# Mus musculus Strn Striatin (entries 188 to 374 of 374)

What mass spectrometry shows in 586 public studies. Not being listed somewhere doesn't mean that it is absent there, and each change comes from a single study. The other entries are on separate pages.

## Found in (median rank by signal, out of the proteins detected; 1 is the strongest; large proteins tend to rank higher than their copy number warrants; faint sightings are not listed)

stomach | #2700 of 7700 (3 studies, 2500 to 3600)
reprogrammed hepatocytes | #1900 of 3800 (1 study)
colon | #2700 of 7500 (5 studies, 1700 to 3000)
gastric epithelial cells | #2000 of 4400 (1 study)
IMG microglial cells | #2700 of 7700 (2 studies, 2300 to 3200)
NIH-3T3 cells | #2300 of 5300 (6 studies, 1800 to 2500)
neural progenitor cells | #2200 of 4600 (2 studies, 1500 to 2800)
mammary tumor cells | #1600 of 2700 (1 study)
calvarial osteoblasts | #2200 of 4800 (1 study)
sublingual gland | #2000 of 3900 (1 study)
cecum | #2100 of 4200 (1 study)
E0771 cells | #2500 of 6000 (1 study)
embryonic cerebral cortex | #2500 of 6200 (2 studies, 2200 to 2800)
gonadal white adipocytes | #2800 of 7600 (1 study)
hippocampal CA pyramidal cell layer | #2000 of 3800 (1 study)
kidney glomerulus | #3000 of 8800 (1 study)
reticulocytes | #1700 of 2700 (1 study)
lung tumor | #2300 of 5000 (2 studies, 2200 to 2400)
preCFU-E bone marrow progenitors | #2200 of 4400 (1 study)
dentate gyrus granule cell layer | #2000 of 3700 (1 study)
pancreas | #2800 of 7400 (2 studies, 2300 to 3300)
subcutaneous white adipose tissue | #2600 of 6100 (3 studies, 2400 to 2800)
NCU10K cells | #2000 of 3600 (1 study)
embryo head | #2800 of 7400 (1 study)
Hoxb8 progenitor cells | #2300 of 4800 (1 study)
retinal progenitor cells | #2300 of 4700 (1 study)
aorta | #2300 of 4800 (1 study)
gonadal adipose tissue | #2700 of 6400 (1 study)
small intestine epithelium | #2300 of 4900 (1 study)
testis | #2700 of 6600 (6 studies, 1700 to 4600)
spinal cord | #2000 of 3400 (4 studies, 1700 to 2800)
head | #2600 of 5800 (1 study)
small cell lung cancer cells | #2600 of 5700 (1 study)
skeletal muscle | #3000 of 7500 (2 studies, 2700 to 3200)
MPC3 cells | #1700 of 2500 (1 study)
thoracic aorta | #3100 of 7900 (1 study)
MH22a cells | #2800 of 6300 (1 study)
granulosa cells | #2000 of 3200 (1 study)
retina | #2600 of 5400 (6 studies, 1700 to 3800)
neural retina | #2800 of 6200 (2 studies, 2500 to 3000)
adipose tissue | #2900 of 6500 (1 study)
C2C12 myotubes | #2600 of 5400 (2 studies, 2400 to 2800)
RAW264.7 cells | #2600 of 5100 (4 studies, 900 to 2800)
cortical astrocytes | #2900 of 6500 (1 study)
soleus muscle | #2500 of 5000 (2 studies, 2400 to 2600)
hematopoietic progenitor cells | #2900 of 6600 (1 study)
brown adipose tissue | #2800 of 6000 (5 studies, 2600 to 3200)
Hepa 1-6 cells | #2800 of 6100 (2 studies, 2700 to 3000)
Neuro-2a cells | #3100 of 7200 (2 studies, 2800 to 3400)
fetal liver HSPCs | #2200 of 3800 (1 study)
Paneth cells | #2500 of 4600 (1 study)
brain endothelial cells | #2700 of 5500 (3 studies, 2600 to 3200)
right ventricle | #2600 of 4900 (3 studies, 2400 to 2600)
spinal cord neural stem cells | #2700 of 5400 (1 study)
right atrium | #2800 of 5500 (2 studies, 2500 to 3000)
3T3-L1 adipocytes | #2000 of 3000 (1 study)
round spermatids | #2900 of 6100 (2 studies, 2900 to 3000)
liver | #2800 of 5700 (50 studies, middle half 2400 to 3300)
KPK cells | #2300 of 3700 (1 study)
pancreatic islets | #3200 of 7200 (4 studies, 2400 to 3900)
submandibular gland | #2300 of 3900 (1 study)
kidney | #3100 of 6600 (13 studies, middle half 2800 to 3500)
KP-1 cells | #2300 of 3600 (1 study)
skin fibroblasts | #2800 of 5400 (1 study)
Paneth cells (Mus musculus with Salmonella enterica) | #2600 of 4600 (1 study)
diaphragm | #3000 of 6100 (1 study)
left atrium | #2800 of 5300 (2 studies, 2500 to 3100)
left ventricle | #2700 of 4900 (4 studies, 2300 to 2800)
immortalized macrophages | #2700 of 4900 (1 study)
intestinal organoids | #2900 of 5300 (2 studies, 2200 to 3500)
hepatocytes | #3300 of 7100 (2 studies, 2700 to 3900)
large intestine | #3400 of 7300 (1 study)
cortical GFP-negative cells | #2800 of 4700 (1 study)
circle of Willis | #2600 of 4000 (1 study)
embryonic stem cells | #3100 of 5700 (14 studies, middle half 2700 to 3600)
cortical cultures (Mus musculus with Human alphaherpesvirus 1) | #2600 of 4100 (1 study)
cortical cultures | #2800 of 4200 (1 study)
N9 microglia | #3400 of 6300 (1 study)
NSC-34 cells | #3600 of 6300 (1 study)
spinal cord stem cell cultures | #3400 of 4900 (1 study)
pluripotent stem cells | #4100 of 7000 (1 study)
gastruloids | #3700 of 5500 (1 study)
kidney tubules | #4000 of 6100 (2 studies, 3700 to 4300)

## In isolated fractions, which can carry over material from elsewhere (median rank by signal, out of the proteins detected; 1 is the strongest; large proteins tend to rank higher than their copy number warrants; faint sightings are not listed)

cerebral cortex, synaptoneurosomes | #420 of 8600 (1 study)
macrophages, ribosomes | #330 of 1400 (1 study)
hippocampus, cytosol | #820 of 7800 (1 study)
cerebral cortex, synaptosomes | #860 of 6400 (2 studies, 850 to 870)
cerebral cortex, cytosol | #1000 of 8200 (1 study)
retina, membranes | #780 of 4200 (1 study)
brain, membranes | #800 of 4300 (2 studies, 740 to 860)
striatum synaptosomes, synaptosomes | #630 of 2500 (1 study)
primary myoblasts, cytoplasm | #780 of 3800 (1 study)
lung, nuclear extract | #1100 of 7400 (1 study)
hippocampus, synaptosomes | #900 of 5000 (3 studies, 860 to 1400)
mesothelial cells, membranes | #1200 of 6000 (1 study)
J774 macrophages, light membranes | #870 of 3100 (1 study)
small intestinal epithelial cells, membranes | #1300 of 6400 (1 study)
striatum, synaptosomes | #1600 of 7800 (1 study)
cortical neuron neurites, neurites | #1200 of 4500 (1 study)
cortical neuron soma, soma | #1400 of 5800 (1 study)
kidney, nuclear extract | #1600 of 7200 (1 study)
liver, nuclear extract | #1700 of 6500 (1 study)
C2C12 cells, cytoplasm | #1800 of 6900 (1 study)
bone marrow, membranes | #2100 of 8500 (1 study)
bone marrow, cytoplasm | #2100 of 7300 (1 study)

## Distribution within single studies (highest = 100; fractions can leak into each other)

glomerular endothelial cells 100, mesangial cells 82, podocytes 41
brain 100, kidney 37, liver 32
spleen 100, lung 89, thymus 45, kidney 12
4-cell embryo 100, late 2-cell embryo 97, late 1-cell embryo 94, MII oocytes 92, down to blastocyst 41
cultured microglia 100, BV-2 cells 67, microglia 41
brain 100, kidney 48, liver 43
brain 100, spleen 66, bone marrow 66, lung 60, down to kidney 43
paw skin 100, dorsal root ganglion 50, dorsal spinal cord 47, sciatic nerve 44
fractions of 4T1 cells: small extracellular vesicles 100, large extracellular vesicles 100, 2800 g pellet 86, blebbisomes 41, down to motile vesicles 28

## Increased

4 weeks vs 1 week of age — brain of C57BL/6J mice — 1.7-fold (n=9)
wild-type C. rodentium-attached cells (6 dpi) vs uninfected — EpCAM+ colonic epithelial cells sorted from distal colon of C57BL/6 mice — 1.9-fold (n=3)
CRM12 C. rodentium-attached cells (6 dpi) vs uninfected — EpCAM+ colonic epithelial cells sorted from distal colon of C57BL/6 mice — 1.8-fold (n=3)
8 weeks high-fat diet vs 8 weeks regular chow — epididymal visceral white adipose tissue of mice — 3.7-fold (n=5)
4 weeks high-fat diet then 4 weeks chow vs 8 weeks regular chow — epididymal visceral white adipose tissue of mice — 3.7-fold (n=5)
96 h vs 0 h — mouse embryonic stem cell-derived gastruloids — 1.5-fold (n=3)
120 h vs 0 h — mouse embryonic stem cell-derived gastruloids — 1.8-fold (n=3)
heterozygous Chchd10 mutant knock-in vs wild type — heart tissue of mice — 1.5-fold (n=4)
cardiac-specific Cox10 knockout vs wild type — heart of young mice — 1.6-fold (n=5)
Rbm20-R636Q homozygous (DCM) vs wild type, both given PBS — hearts of mice — 1.4-fold (n=4)
Rbm20 P635L knock-in vs wild type — NP-40 soluble fraction of left ventricles of 14-17 week old mice — 1.3-fold (n=6)
Rbm20 R636Q knock-in vs wild type — NP-40 soluble fraction of left ventricles of 14-17 week old mice — 1.4-fold (n=6)
day 4 neutrophils vs day 0 progenitors, control cells — neutrophils differentiated from mouse Hoxb8 cells for 4 days vs mouse Hoxb8 cell-derived progenitors, before differentiation — 2.2-fold (n=3)
hepatocyte-specific Atg7 knockout vs control — cytoplasmic fraction of livers from 3-month-old C57BL/6 mice — 1.7-fold
Ndufs4 knockout vs non-targeting control — allograft tumors of mouse melanoma cells grown in C57BL/6 mice — 1.3-fold (n=4)
24 h 2D culture of primary hepatocytes vs whole liver — primary hepatocytes isolated from liver of adult male C57BL/6NTac mice and 2D-cultured vs liver of adult male C57BL/6NTac mice — 9.9-fold (n=8)
Ube2h conditional knockout vs wild type — sorted blood reticulocytes of mice — 1.3-fold (n=3)
Ube2h conditional knockout (Vav1-Cre) vs wild type — sorted blood reticulocytes of mice — 1.3-fold (n=3)
Maea conditional knockout (Vav1-Cre) vs wild type — sorted blood reticulocytes of mice — 1.4-fold (n=2)
NHWD870 (4 mg/kg, 3 weeks) vs untreated — testis of six-week-old male C57 mice — 1.6-fold (n=3)

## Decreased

LPS + IL-4 stimulation vs naive — primary B cells from mouse lymph nodes, activated in culture — 2.5-fold (n=3)
activated vs naive — primary B cells from mouse lymph nodes — 1.7-fold (n=3)
LPS and IL-4 (24 h) vs naive — CD19+ B cells sorted from lymph nodes of adult C57BL/6 mice — 1.7-fold (n=3)
TLR9 ligand added vs none, in Rock1 knockout B cells stimulated with anti-IgM and anti-CD40 — splenic CD23+ B cells from mice, purified and stimulated in vitro — 1.3-fold (n=4)
anti-CD40 + IL-4 (40 h) vs naive — B cells purified from lymph nodes of adult C57BL/6 mice — 2.5-fold (n=3)
anti-IgM (40 h) vs naive — B cells purified from lymph nodes of adult C57BL/6 mice — 2.2-fold (n=3)
anti-IgM + anti-CD40 (40 h) vs naive — B cells purified from lymph nodes of adult C57BL/6 mice — 2.4-fold (n=3)
anti-IgM + anti-CD40 + IL-4 (40 h) vs naive — B cells purified from lymph nodes of adult C57BL/6 mice — 2.5-fold (n=3)
anti-IgM + IL-4 (40 h) vs naive — B cells purified from lymph nodes of adult C57BL/6 mice — 2.5-fold (n=3)
blastocyst vs full-grown oocyte — blastocysts from C57BL/6J female x PWK/PhJ male mice, cultured in vitro from 8-cell embryos vs full-grown oocytes of C57BL/6J female mice — 3.1-fold (n=2)
Cct8 knockout vs wild type, resting — naive CD4 T cells sorted from lymph nodes of mice — 4.6-fold (n=3)
CD3/CD28 stimulation for 48 h vs not stimulated, Foxk1 knockout — CD8+ T cells from wild-type mice — 2.8-fold (n=4)
DSS colitis day 80 vs healthy — decellularized extracellular matrix of colon from mice — 2.6-fold (n=5)
CYLD-deficient vs wild-type, day 4 of reprogramming — mouse embryonic fibroblasts and early iPSC colonies during reprogramming with Yamanaka factors — 1.7-fold (n=3)
cycloheximide (12 h) vs untreated (12 h) — cultured early preimplantation embryos of mice — 1.6-fold (n=2)
48 h of epiblast-like cell induction vs untreated — mouse embryonic stem cells (E14TG2a) differentiated towards epiblast-like cells — 2-fold (n=4)
72 h of epiblast-like cell induction vs untreated — mouse embryonic stem cells (E14TG2a) differentiated towards epiblast-like cells — 1.8-fold (n=4)
day 21 vs day 7 of osteogenic differentiation — matrix vesicles isolated from extracellular matrix of MC3T3-E1 mouse osteoblast cultures — 1.8-fold (n=3)
valinomycin vs vehicle — mouse NIH-3T3 fibroblasts — 1.6-fold (n=3)
activated (CD11a-positive) vs control (CD11a-negative) CD4+ T cells, in wild-type mice — flow-sorted splenic CD4+ T cells from Plasmodium chabaudi-infected mice at day 6 of infection — 1.7-fold (n=3)
R6/2 vs non-carrier, both with astrocyte-targeted ZFP — striatum of mice — 1.9-fold (n=3)

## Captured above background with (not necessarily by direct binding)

anti-MYT1L pull-down vs IgG control, in wild-type mice — immunoprecipitates from brain hemispheres of newborn (P0) mice — quantified only in WT MYT1L IP (n=3)
TH-Cre;Rosa26-TurboID biotinylated-protein pull-down vs wild-type without TurboID — streptavidin pull-downs from brainstem of adult mice — 2.9-fold (n=3)
anti-GR pull-down vs IgG pull-down, in wild-type cells — anti-GR ChIP pull-downs from mouse embryonic fibroblasts — quantified only in wild-type GR (n=3)
microcystin-LR beads vs empty beads, double knockout cells — microcystin-LR bead pull-downs from mouse embryonic fibroblasts — 2.4-fold (n=3)
KLF5 antibody pull-down vs IgG control — anti-KLF5 and control IgG immunoprecipitations from mouse E14 embryonic stem cells — quantified only in ESC KLF5 (n=3)
anti-SPOCD1 IP vs control rabbit serum IP, wild-type testes — immunoprecipitates from E16.5 foetal testes of mice — quantified only in SPOCD1 IP wild-type (n=3)
anti-SPOCD1 IP from K464A mutant testes vs control rabbit serum IP — immunoprecipitates from E16.5 foetal testes of mice — quantified only in SPOCD1 IP K464A (n=3)
Advillin-Cre TurboID vs Cre-negative control, both given biotin water — streptavidin pull-downs from plantar paw skin of adult mice fed biotin water — 2.5-fold (n=9)
R3 peptide pull-down vs A3 control peptide pull-down — pull-downs with biotinylated peptides from sciatic nerve axoplasm of mice — quantified only in R3 peptide (n=3)
R4 peptide pull-down vs N4 control peptide pull-down — pull-downs with biotinylated peptides from sciatic nerve axoplasm of mice — quantified only in R4 peptide (n=3)
anti-PRDM9 antibody IP vs rabbit serum mock IP — immunoprecipitates from nuclear extracts of mouse testis — quantified only in anti-PRDM9 IP (n=3)
KLF5 antibody pull-down vs IgG control — anti-KLF5 and control IgG immunoprecipitations from mouse trophoblast stem cells — quantified only in TSC KLF5 (n=3)

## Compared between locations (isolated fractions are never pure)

MoVes vs small EVs — extracellular vesicles from mouse 4T1 breast cancer cells — 3.2-fold lower (n=3)
MoVes vs large EVs — extracellular vesicles from mouse 4T1 breast cancer cells — 4.2-fold lower (n=3)
brain capillary fraction vs whole brain lysate — Mus musculus — 1.7-fold lower (n=4)
isolated brain endothelial cells vs full brain tissue — Mus musculus — 2.4-fold lower (n=4)
cerebellum vs hippocampus, males — Mus musculus synaptic membranes — 2-fold lower (n=4)
cerebellum vs frontal cortex — Mus musculus — 1.8-fold lower (n=8)
GFP-positive interneurons vs GFP-negative cells, both sham — Mus musculus — 1.6-fold higher (n=6)
kidney vs brain — Mus musculus — 2.7-fold lower (n=2)
kidney vs brain — Mus musculus — 2.1-fold lower (n=2)
liver vs brain — Mus musculus — 3.1-fold lower (n=2)
liver vs brain — Mus musculus — 2.3-fold lower (n=2)
lung vs kidney — Mus musculus — 6.6-fold higher (n=3)
lung vs liver, ZT7 — Mus musculus nuclear extract — 2-fold higher (n=3)
lung vs liver, ZT10 — Mus musculus nuclear extract — 2.2-fold higher (n=3)
podocytes vs endothelial cells — Mus musculus — 2.4-fold lower (n=5)
thymus vs spleen — Mus musculus — 2.4-fold lower (n=3)

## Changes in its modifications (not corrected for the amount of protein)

S191 phosphorylation (O55106): human ULK1 re-expression vs vector control, both starved in HBSS — ULK1/ULK2 double knockout mouse embryonic fibroblasts — 3-fold higher (n=5)
S245 phosphorylation (O55106): 32 °C vs 37 °C, both in 350 mOsm/l medium — quiescent primary lung fibroblasts from mice, grown to confluence in culture — 1.7-fold higher (n=2)
S259 phosphorylation (O55106): EPO vs untreated, wild-type JAK2 — mouse Ba/F3 pro-B cells expressing JAK2 — 2.3-fold higher (n=4)
S376 phosphorylation (O55106): insulin (100 nM, 10 min) vs no insulin, in dexamethasone-treated cells — mouse 3T3-L1 adipocytes differentiated in culture — 3.8-fold higher (n=4)